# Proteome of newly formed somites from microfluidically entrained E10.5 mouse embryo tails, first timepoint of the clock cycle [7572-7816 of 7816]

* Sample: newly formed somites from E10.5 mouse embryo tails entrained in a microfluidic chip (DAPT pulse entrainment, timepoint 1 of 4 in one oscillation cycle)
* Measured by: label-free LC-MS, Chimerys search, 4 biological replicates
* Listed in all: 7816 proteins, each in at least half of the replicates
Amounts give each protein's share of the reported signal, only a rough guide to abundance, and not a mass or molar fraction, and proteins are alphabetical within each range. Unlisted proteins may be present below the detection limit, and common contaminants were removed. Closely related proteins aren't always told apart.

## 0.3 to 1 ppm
symbol	protein_id
3110040N11Rik	Q3TDI7
A630089N07Rik	Q8BXW1
Aph1a	Q8BVF7
Arhgef25	G5E825
Atp11b	Q6ZQ17
Bmpr1a	P36895
Brwd1	E9Q2N1
Ccdc112	D3Z1J2
Cep164	A0A1L1SSA4
Cep290	E9Q9M0
Cited1	Q3UGA1
COA4	Q8BT51
Cyfip2	Q5SQX6
Dcun1d3	Q8K0V2
Depdc7	Q91WS7
Dph1	Q5NCQ5
Eppk1	Q8R0W0
Fam234b	B2RPZ7
Fkbp1b	Q810R7
Haspin	A0A0R4J0P2
Hspa12a	Q8K0U4
Hyls1	A0A0R4J1K7
Itpkc	Q7TS72
Katnbl1	Q9CWJ3
Lrig2	Q52KR2
Lrp5	Q571K3
Marchf7	Q9WV66
Mblac1	Q8BWY4
Mon1b	Q8BMQ8
Mplkip	Q9D011
Pcolce2	Q8R4W6
Plcb4	Q91UZ1
Pycard	Q9EPB4
Rbak	Q8BQC8
Rbfa	Q6P3B9
Ric1	E9QPA1
Saraf	A0A0R4J0D1
Serpina3k	A0A0R4J0I1
Sh3gl2	A2ALV3
Slc1a3	P56564
Slc9a1	Q61165
Sp6	A2A708
Spg11	Q3UHA3
Sqor	Q3UDS4
Srf	Q9JM73
Stat6	P52633
Tk2	Q8BN51
Tmcc1	F8WJ98
Tmem176a	Q9DCS1
Tpk1	Q9R0M5
Ube3b	Q9ES34
Wwox	Q91WL8
Zfp932	A0A087WR27
Zfyve27	Q3TXX3
Znf579	Q80VM4
Znf8	Q8BGV5

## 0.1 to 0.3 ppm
gene_name	accession
2010204K13Rik	Q9JM45
2200002D01Rik	Q9D809
Abcc1	O35379
Acp3	Q8CE08
Adprm	Q99KS6
Agpat3	Q3TXT9
Aldh1l1	Q8R0Y6
Aldoart1	A6ZI46
Als2	Q920R0
Antkmt	Q501J2
Ap5z1	Q3U829
Arhgap26	Q6ZQ82
Arhgef16	Q3U5C8
Arnt2	Q61324
Atp23	G3UW46
B3gnt7	Q8K0J2
Bbs1	Q3V3N7
Bcl2l14	Q9CPT0
Cacnb3	P54285
Camkv	Q3UHL1
Castor2	Q8CAB8
Cdx4	Q07424
Cenpn	Q9CZW2
Cep44	Q5HZK1
Cfap97	E9Q1K1
Chst12	Q99LL3
Ckm	P07310
Clic6	Q8BHB9
Clip3	B9EHT4
Clstn2	Q9ER65
Col4a6	B1AVK5
Crtc3	Q91X84
Ctnnal1	O88327
Ctsh	P49935
Dact3	Q0PHV7
Dcaf15	Q6PFH3
Ddhd2	Q80Y98
Degs1	O09005
Dmrt2	Q8BG36
Dnah7b	L7N1Y0
Dnajb14	Q149L6
Dnmt3c	P0DOY1
Dync2i1	Q8C761
Eef2kmt	Q3UZW7
EG210583	Q6PFY2
Enpp1	A0A0R4J1Q7
Enpp4	Q8BTJ4
Epb42	P49222
Esrp2	Q8K0G8
Evpl	Q9D952
Fancb	B1AW74
Fancg	Q9EQR6
Fem1aa	Q9Z2G1
Fgd5	Q571N6
Fkbp14	P59024
Foxn3	Q499D0
Gab2	Q3ZB56
Gde1	Q9JL56
Ggnbp2	Q5SV77
Gm14124	A2AU83
Gpn2	Q8VEJ1
Gprasp2	Q8BUY8
Gucy1a2	F8VQK3
Hacd2	Q9D3B1
Hck	A0A087WQ04
Hdx	Q14B70
Herpud1	Q6A0E4
Hoxb8	A2A9Z8
Hpx	Q91X72
Hs6st1	Q9QYK5
Inava	G3X9Z8
Kalrn	A2CG49
Kcnab3	Q8BQX9
L3hypdh	Q9CXA2
Large1	Q059X9
Lin37	Q9D8N6
Lmbrd2	Q8C561
Lrfn4	Q80XU8
Lrrc75a	Q7TSF4
Mettl23	A2AA28
mKIAA0091	Q80U80
Mpeg1	E9QN37
Mtrf1	Q8BJY8
Mus81	Q91ZJ0
Myct1	Q8R411
Myl6b	Q8CI43
Myo19	Q5SV80
Nceh1	Q8BLF1
Ndst1	Q3UHN9
Nefl	P08551
Nfatc1	B5B2N2
Nfib	P97863
Nog	A2RTJ4
Nudt8	Q9CR24
Oip5	A2AQ14
Oxsm	Q148P2
Pax1	P09084
Pde3b	Q61409
Peli3	A0A0R4J057
Pfkfb4	Q6DTY7
Phospho2	Q9D9M5
Pigw	Q8C398
Pla2g12a	Q8BMX2
Plcxd3	G3X9A7
Plekha8	Q80W71
Plekhm1	Q7TSI1
Pmm1	O35621
Ppfibp2	G3X957
Ppp1r9a	H3BJD6
Ppp2r5b	Q6PD28
Ppp4r4	Q8C0Y0
Prkd1	Q62101
Q3TTL0	Q3TTL0
Q3UCR6	Q3UCR6
Q8K2W9	Q8K2W9
Rab27a	Q544U7
Rabgap1l	A6H6A9
Rad51b	O35719
Rccd1	Q8BTU7
Rgl3	Q3UYI5
Rmdn2	Q8BSE0
Rnf41	Q8BH75
Scd1	P13516
Sclt1	G5E861
Sec11c	Q9D8V7
Sec14l1	A8Y5H7
Sema3f	O88632
Serac1	Q3U213
Setd5	Q5XJV7
Slc9a8	Q8R4D1
Snapc3	Q9D2C9
Spidr	Q8BGX7
Ssh2	A0A0R4J2A0
Stk11ip	Q3TAA7
Tcp11l1	Q8BTG3
Tdrd7	A0A0A0MQD1
Tgfbrap1	Q3UR70
Tgif2	Q8C0Y1
Timp1	P12032
Tjp3	Q3UZ47
Tmed8	B9EKE7
Tmem205	Q91XE8
Tnks	Q6PFX9
Tnrc18	Q80WC3
Tpst2	Q3TQN1
Trerf1	Q8BXJ2
Troap	B7ZNG4
Trpm7	B9EK83
Tspyl5	Q69ZB3
Tuft1	Q3V1F5
Tusc2	Q9WVF8
Ulk3	Q3U3Q1
Usp25	P57080
Usp32	F8VPZ3
Uvssa	Q9D479
Vash2	Q8C5G2
Vwf	E9QPU1
Whr1	Q9JHN8
Wnt5b	A0A0R4J1M1
Yod1	Q8CB27
Zbed3	Q3TSB2
Zfp317	Q0P5V5
Zfp866	Q6PGD2
Zfp868	Q3UTQ6
Zfp948	Q6DFU8
Zic5	A0A0R4J0E2
Znf654	Q9DAU9
Zscan2	Q07230

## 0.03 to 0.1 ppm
gene	accession
Ablim1	E9QK41
Bace1	P56818
Bmper	Q8CJ69
Brca2	P97929
Ccdc80	Q8R2G6
Cdca4	Q9CWM2
Daglb	Q91WC9
Decr2	Q3TR93
Eng	Q63961
Galns	Q571E4
Igdcc3	Q8BQC3
Ism1	V9GXR4
LTO1	Q3TF33
Mpzl2	F6RG10
Phf20	Q6PAR7
Pign	G3X9F1
Prkch	P23298
Rufy2	Q8R4C2
Srp54c	E9PXC0
Tll2	Q9WVM6
Vstm2b	Q9JME9